# Equus caballus LSM12 – LSM12 homolog [ENSECAP00000007077]

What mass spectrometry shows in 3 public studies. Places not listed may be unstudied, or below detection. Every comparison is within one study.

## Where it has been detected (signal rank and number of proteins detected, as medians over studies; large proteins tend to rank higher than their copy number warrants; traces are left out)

- superficial digital flexor tendon: #2200 of 4600 (1 study)
- left atrium: #2400 of 4500 (1 study)
- myofibroblasts: #2200 of 3200 (1 study)
- right ventricle: #3200 of 4600 (1 study)